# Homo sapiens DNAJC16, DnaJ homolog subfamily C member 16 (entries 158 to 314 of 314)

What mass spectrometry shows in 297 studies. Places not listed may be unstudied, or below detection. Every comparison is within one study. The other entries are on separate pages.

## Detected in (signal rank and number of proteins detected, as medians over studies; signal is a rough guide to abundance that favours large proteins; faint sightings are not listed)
- cardiac endothelial cells	#4700 of 8400 (1 study)
- cervical squamous cell carcinoma cells	#4100 of 6300 (1 study)
- SNU-423 cells	#4200 of 6600 (1 study)
- U-87 MG cells	#4500 of 7900 (2 studies, 4500 to 4600)
- lung	#5100 of 9800 (2 studies, 4300 to 5900)
- 1BR3-hTERT cells	#4400 of 7400 (1 study)
- low-grade serous ovarian carcinoma cell lines	#3800 of 5500 (1 study)
- fibroblasts (Homo sapiens with Murine respirovirus)	#4400 of 7300 (1 study)
- ovarian clear cell carcinoma cells	#4100 of 6100 (1 study)
- NB1 cells	#4800 of 8300 (2 studies, 3300 to 6200)
- K562 cells	#4600 of 7700 (7 studies, 2000 to 5200)
- A673 cells	#4200 of 6300 (1 study)
- A549 cells (Homo sapiens with Simian adenovirus Y25 with Severe acute respiratory syndrome coronavirus 2)	#4200 of 6400 (1 study)
- Ishikawa cells	#4300 of 6800 (1 study)
- CD8+ CAR-T cells	#4200 of 6400 (1 study)
- organotypic epidermis	#4300 of 6700 (1 study)
- DLD-1 cells	#5100 of 9300 (2 studies, 4900 to 5200)
- HUVEC	#4600 of 7500 (4 studies, 3400 to 5500)
- glioma stem cells	#4900 of 8500 (2 studies, 4300 to 5500)
- SH-SY5Y cells	#4900 of 8400 (7 studies, 3600 to 5700)
- cerebral organoids	#4500 of 7300 (2 studies, 4100 to 5000)
- HFF-1 cells	#4500 of 7200 (2 studies, 3600 to 5500)
- MIA PaCa-2 cells	#4500 of 6900 (2 studies, 4100 to 4800)
- iPSC-derived astrocytes	#4500 of 6900 (2 studies, 4300 to 4700)
- iPSC-derived astrocytes (Homo sapiens with JC polyomavirus)	#4700 of 7600 (1 study)
- placenta barrier model	#4500 of 7000 (1 study)
- KM12 cells	#4400 of 6700 (1 study)
- neural progenitor cells	#4700 of 7500 (2 studies, 4400 to 5000)
- TEX cells	#4500 of 6800 (1 study)
- U2OS cells	#4900 of 8000 (3 studies, 4300 to 5800)
- kidney endothelial cells	#5000 of 8500 (1 study)
- Hep3B2.1-7 cells	#4400 of 6600 (1 study)
- NCI-H2030 cells	#4900 of 7900 (1 study)
- NCI-H1975 cells	#4900 of 7900 (1 study)
- NCI-H660 cells	#5400 of 9500 (1 study)
- lung endothelial cells	#5100 of 8500 (1 study)
- synovial membrane	#4600 of 7000 (1 study)
- NCI-H929 cells	#5100 of 8500 (1 study)
- IMR-90 cells	#4800 of 7500 (1 study)
- iPSC-derived cardiac cells	#4600 of 6800 (1 study)
- A549-hACE2 cells	#4600 of 6700 (1 study)
- 1321N1 cells	#5800 of 11000 (1 study)
- KBM-7 cells	#4900 of 7500 (1 study)
- PC-3 cells	#4900 of 7600 (3 studies, 3500 to 5900)
- A549-hACE2 cells (Homo sapiens with Severe acute respiratory syndrome coronavirus 2)	#4600 of 6700 (1 study)
- SK-MEL-147 cells	#5000 of 8000 (1 study)
- brain endothelial cells	#5200 of 8500 (1 study)
- endothelial colony forming cells	#5200 of 8300 (1 study)
- A431 cells	#5100 of 8000 (2 studies, 4800 to 5400)
- Jurkat cells	#5000 of 7600 (4 studies, 4200 to 5400)
- NCI-H1568 cells	#4800 of 7200 (1 study)
- SUM159PT cells	#4800 of 7200 (1 study)
- SK-MEL-2 cells	#5100 of 8000 (1 study)
- metastatic pancreatic ductal adenocarcinoma tumor	#4800 of 7000 (1 study)
- HT-29 cells	#5500 of 9100 (3 studies, 3700 to 6200)
- H441 cells	#5000 of 7600 (1 study)
- aortic endothelial cells	#5400 of 8600 (1 study)
- gastric cancer cell lines	#5000 of 7500 (1 study)
- OV81.2 cells	#5000 of 7200 (1 study)
- iPSC-derived retinal pigment epithelium	#5100 of 7600 (1 study)
- OCI-Ly1 cells	#5300 of 7900 (1 study)
- RC-K8 cells	#5400 of 7800 (1 study)
- lentoid bodies	#6000 of 8700 (1 study)
- MDA-MB-468 cells	#7100 of 11000 (1 study)

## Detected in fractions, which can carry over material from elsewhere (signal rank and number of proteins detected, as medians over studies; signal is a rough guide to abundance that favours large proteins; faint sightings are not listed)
- HEK293T cells, REEP5-positive ER membrane vesicles	#480 of 3700 (1 study)
- HEK293T cells, SEC61b-positive ER membrane vesicles	#400 of 1700 (1 study)
- lung adenocarcinoma cell lines, membranes	#490 of 2200 (1 study)
- brain microvascular endothelial cells, extracellular vesicles	#660 of 2900 (1 study)
- PC-3 cells, membranes	#860 of 4600 (1 study)
- fibroblasts, organelles	#1800 of 6700 (1 study)
- fibroblasts, organelles (Homo sapiens with Murine respirovirus)	#1800 of 6700 (1 study)

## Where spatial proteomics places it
- endoplasmic reticulum	Flp-In 293 cells, MRC-5 cells, HFFF2 cells, U2OS cells, HEK293 cells, THP-1 cells, CFBE41o- cells, A549 cells
- endoplasmic reticulum, including peroxisome	HCC827 cells, NCI-H322 cells, U251 cells

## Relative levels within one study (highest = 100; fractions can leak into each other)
- soft tissue cancer cell lines 100, central nervous system cancer cell lines 88, biliary tract cancer cell lines 78, urinary tract cancer cells 78, down to haematopoietic and lymphoid cancer cell lines 39
- BT-549 cells 100, HCC70 cells 86, HCC1187 cells 84, HCC1954 cells 68, down to LCC2 cells 43
- HCC38 cells 100, CAL-51 cells 62, MDA-MB-157 cells 57, SUM149PT cells 53, down to HCC1143 cells 41
- MDA-MB-231 cells 100, SUM185PE cells 89, HCC2157 cells 88, BT-549 cells 86, down to HCC1599 cells 42
- KYSE-270 cells 100, SU.86.86 cells 65, COR-L24 cells 12, TT cells 6
- stromal vascular fraction 100, white adipose tissue 45, adipocytes 2
- HCT116 cells 100, RPE1 cells 97, U2OS cells 63, HEK293T cells 57
- fractions of HEK293T cells: REEP5-positive ER membrane vesicles 100, microsomes 18, whole 9
- fractions of HEK293T cells: SEC61b-positive ER membrane vesicles 100, microsomes 16, whole 8
- fractions of MDA-MB-231 cells: motile vesicles 100, large extracellular vesicles 49, blebbisomes 37, small extracellular vesicles 10

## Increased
- EBV infection (2 days) vs uninfected — primary B cells isolated from human peripheral blood and cultured — 1.5-fold (n=3)
- Torin plus ATR inhibitor vs Torin alone — cultured human cells (FamC set) — 1.3-fold (n=4)
- STM METTL3 inhibitor vs DMSO — cultured human cells — 1.3-fold (n=4)
- 5 µM FRB56 vs untreated — patient-derived GNS166 glioma stem cells cultured as adherent neural stem cell cultures — 1.6-fold (n=4)
- chronic heat stress 39 °C for 1 day vs 37 °C, wild type — human HEK293T cells — 1.7-fold (n=3)
- chronic heat stress 39 °C for 4 days vs 37 °C, wild type — human HEK293T cells — 1.9-fold (n=3)
- chronic heat stress 39 °C for 4 days vs 37 °C, Hsp90α knockout — human HEK293T cells — 1.5-fold (n=3)
- HCMV infection (72 h) vs mock, in wild-type cells — human HFF-1 foreskin fibroblasts — 2.1-fold (n=4)
- HCMV infection (48 h) vs mock, in ZAP knockout cells — human HFF-1 foreskin fibroblasts — 1.9-fold (n=4)
- HCMV infection (72 h) vs mock, in ZAP knockout cells — human HFF-1 foreskin fibroblasts — 2-fold (n=4)
- Inflachromene (5 days) vs untreated — proliferative early-passage human IMR90 lung fibroblasts — 1.7-fold (n=3)
- ATG12 knockout vs wild type — day-12 induced neurons derived from human H9 embryonic stem cells — 1.3-fold (n=3)
- day 7 of neuronal induction vs undifferentiated iPSCs — human iPSC-derived cells carrying doxycycline-inducible NGN2, cultured feeder-free — 1.9-fold (n=3)
- day 14 of neuronal induction vs undifferentiated iPSCs — human iPSC-derived cells carrying doxycycline-inducible NGN2, cultured feeder-free — 1.8-fold (n=3)
- day 5 vs day 0 of doxycycline-induced NGN3 differentiation — human NGN3-inducible iPSC-derived neurons (NGN3m line) differentiated in culture — 1.6-fold (n=3)
- day 4 of differentiation vs day 0 iPSCs — human Ff-I01 iPSCs differentiated into hepatocyte-like cells in 2D culture — 3-fold (n=2)
- day 7 of differentiation vs day 0 iPSCs — human Ff-I01 iPSCs differentiated into hepatocyte-like cells in 2D culture — 3-fold (n=3)
- day 9 of differentiation vs day 0 iPSCs — human Ff-I01 iPSCs differentiated into hepatocyte-like cells in 2D culture — 2.9-fold (n=3)
- day 11 of differentiation vs day 0 iPSCs — human Ff-I01 iPSCs differentiated into hepatocyte-like cells in 2D culture — 3.2-fold (n=3); this study has 3 more such comparisons
- PMA vs untreated, in SNORD98-inactivated cells — human K562 cells with SNORD98 gene inactivated — 1.7-fold (n=4)
- differentiation day 2 (48 h) vs proliferating myoblasts (day -1) — immortalized human KM155C25 skeletal muscle satellite cells — 1.3-fold (n=3)
- differentiation day 3 (72 h) vs proliferating myoblasts (day -1) — immortalized human KM155C25 skeletal muscle satellite cells — 1.6-fold (n=3)
- differentiation day 4 (96 h) vs proliferating myoblasts (day -1) — immortalized human KM155C25 skeletal muscle satellite cells — 1.6-fold (n=3)
- hepatocellular carcinoma vs intrahepatic cholangiocarcinoma on normal liver — fresh-frozen tumour tissue from patients with liver or bile duct cancers — 2.3-fold (n=6)
- day 15 of differentiation vs day 0, wild type — human LUHMES cells differentiated towards neurons in culture — 3.8-fold (n=3)
- long-term estrogen-deprived (LTED) cells in their own estrogen-free medium vs parental cells in normal medium — human MCF7 breast cancer cells — 3.3-fold (n=3)
- tamoxifen-resistant (TAMR) cells with 4-hydroxytamoxifen vs parental cells in normal medium — human MCF7 breast cancer cells — 2.8-fold (n=3)
- palbociclib (7 days) vs DMSO, in serum-containing medium — human MDA-MB-231 breast cancer cells — 1.4-fold (n=2)
- palbociclib (7 days) vs DMSO, serum-free medium for the last 24 h — human MDA-MB-231 breast cancer cells — 1.4-fold (n=3)
- doxycycline-induced CTTN knockdown vs uninduced — Mel-167 circulating melanoma tumor cell line with doxycycline-inducible CTTN shRNA — 1.8-fold (n=3)
- doxycycline-induced EWSR1-FLI1 knockdown vs untreated — human MHH-ES-1 Ewing sarcoma cells with doxycycline-inducible EWSR1-FLI1 shRNA — 1.5-fold (n=3)
- DOT1L inhibitor plus EZH2 inhibitor vs DMSO — human OCI-Ly18 diffuse large B cell lymphoma cells — 1.6-fold (n=4)
- late-stage vs early-stage model — bioprinted 3D vascularized placenta barrier tissue models made from primary human trophoblasts and stroma cells — 2.4-fold (n=3)
- differentiated vs undifferentiated, wild type — human SH-SY5Y neuroblastoma cells — 2.5-fold (n=3)
- differentiation for 10 days vs undifferentiated, wild type — human SH-SY5Y neuroblastoma cells — 1.8-fold (n=3)
- PMA-differentiated M0 macrophages vs undifferentiated THP-1 monocytes — PMA-differentiated human THP-1 macrophages vs human THP-1 cells — 1.7-fold (n=3)
- TBXT-inhibiting DARPin D4 vs control DARPin E3_5, both with non-targeting sgRNA — human UM-Chor1 chordoma cells expressing Cas9 — 1.7-fold (n=3)
- TBXT-inhibiting DARPin D4 vs control DARPin E3_5, both with IGFBP3 knockout — human UM-Chor1 chordoma cells expressing Cas9 — 2.1-fold (n=3)
- 1 nM R1881 for 28 h vs DMSO — human VCaP prostate cancer cells after 2 days in hormone-deprived medium — 1.5-fold (n=3)

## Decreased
- day 120 vs day 0 of differentiation — human cerebral organoids derived from stem cells — 2.2-fold (n=4)
- Torin vs DMSO — cultured human cells (FamC set) — 1.4-fold (n=4)
- embryoid bodies vs iPSCs — embryoid bodies differentiated from human hi12 iPSCs vs human hi12 induced pluripotent stem cells — 1.4-fold (n=3)
- 25 µM mitragynine (24 h) vs DMSO vehicle — human HT-29 colorectal adenocarcinoma cells — 1.6-fold (n=5)
- Zika virus infection vs mock, in empty-vector control cells — human Huh7.5 hepatoma cells transduced with lentivirus — 2.9-fold (n=4)
- dengue virus 2 infection vs mock, in empty-vector control cells — human Huh7.5 hepatoma cells transduced with lentivirus — 2.7-fold (n=5)
- day 4 vs day 0 of neuronal differentiation — H9 human embryonic stem cells differentiating into induced neurons by NGN2 induction — 1.4-fold (n=2)
- day 6 vs day 0 of neuronal differentiation — H9 human embryonic stem cells differentiating into induced neurons by NGN2 induction — 1.3-fold (n=2)
- STARD7 shRNA knockdown vs control shRNA — human MCF7 breast cancer cells — 1.7-fold (n=3)
- day 10 vs day 1 of differentiation, with IGF1 — primary human myotubes differentiated in culture from skeletal muscle myoblasts in serum-free medium — 1.9-fold (n=4)
- 10 µM TBBPA vs DMSO (4 days) — in vitro differentiated human SGBS adipocytes — 1.6-fold (n=4)
- 10 µM TBBPA vs DMSO (8 days) — in vitro differentiated human SGBS adipocytes — 1.7-fold (n=4)
- MPP8 knockout vs non-targeting control — human SK-N-BE2 neuroblastoma cells expressing Cas9 — 1.8-fold (n=3)

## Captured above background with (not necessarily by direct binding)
- FLAG-SPSB1 pull-down vs empty vector pull-down — anti-FLAG pull-downs from human 293FT cells — quantified only in SPSB1 bait (n=4)
- FLAG-RSK3 pull-down vs empty FLAG vector pull-down — anti-FLAG pull-downs from human 293GP cells — quantified only in FLAG-RSK3 (n=3)
- TMEM126A-Flag pull-down vs wild-type control, digitonin — anti-FLAG pull-downs from human cultured cells — 2.1-fold (n=3)
- wild-type iRhom2-3xHA pull-down vs GFP control — anti-HA immunoprecipitates from human HEK293 cells stably expressing GFP or HA-tagged mouse iRhom2 — quantified only in wild-type iRhom2 (n=3)
- L444P GCase pull-down vs empty vector control — anti-FLAG pull-downs from human Flp-In T-REx HEK293 cells inducibly expressing V5-FLAG-tagged GCase or empty vector — 4.1-fold (n=2)
- GPER1-APEX2 with estradiol vs APEX2-NES control — streptavidin pull-downs of biotinylated proteins from human HEK293T cells transiently expressing APEX2 fusion proteins — 3.7-fold (n=3)
- EMC1-myc (Bpa variants) pull-down vs empty vector control — anti-myc pull-downs from human HEK293T cells — 2.8-fold (n=4)
- TurboID-TMEM120A vs TurboID-NES — streptavidin pull-downs from ER membrane fractions of human HEK293T cells treated with oleic acid — 6.4-fold (n=3)
- GFP-PRICKLE1 pull-down vs GFP alone — anti-GFP pull-downs from human MDA-MB-231 breast cancer cells stably expressing GFP or GFP-PRICKLE1 — quantified only in GFP-PRICKLE1 (n=2)
- GFP-WDR34 wild type pull-down vs GFP alone — GFP-trap pull-downs from human RPE1 WDR34-knockout cells stably expressing GFP-tagged proteins, after DSP cross-linking — 2-fold (n=3)
- HA-FLAG-CCNF pull-down vs HA-FLAG-TBC1D7 pull-down — anti-HA pull-downs from human SH-SY5Y cells stably expressing HA-FLAG-tagged proteins — quantified only in CCNF bait (n=3)

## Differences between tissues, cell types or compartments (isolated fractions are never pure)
- primary adipocytes vs stromal vascular fraction — Homo sapiens — 48-fold lower (n=7)
- blood outgrowth endothelial cells vs umbilical vein endothelial cells, both untreated — Homo sapiens — 1.9-fold higher (n=3)
- density fraction 7 (mitochondria-enriched EVs) vs fraction 4 (endo-lysosomal-enriched EVs) — extracellular vesicles isolated by density gradient from postmortem brain tissue of individuals with Alzheimer's disease — 2-fold higher (n=8)
- nucleus vs cytosol, resting cells — Homo sapiens CD4+ T cells — 3.5-fold higher (n=3)
- microsomes vs cell lysate — human HEK293T cells expressing cleavable epitope-tagged REEP5 — 2-fold higher (n=3)
- microsomes vs cell lysate — human HEK293T cells expressing cleavable epitope-tagged SEC61b — 1.8-fold higher (n=3)
- HepG2 cells vs PH5CH hepatocytes — Homo sapiens — 2.6-fold higher (n=3)
- HT-29 cells vs iPSCs — Homo sapiens — 2-fold lower (n=3)
- HUVECs vs iPSCs — Homo sapiens — 2-fold lower (n=3)
- MoVes vs small EVs — extracellular vesicles from human MDA-MB-231 breast cancer cells — 11-fold higher (n=3)
- whole adipose tissue vs stromal vascular fraction — Homo sapiens — 2.1-fold lower (n=7)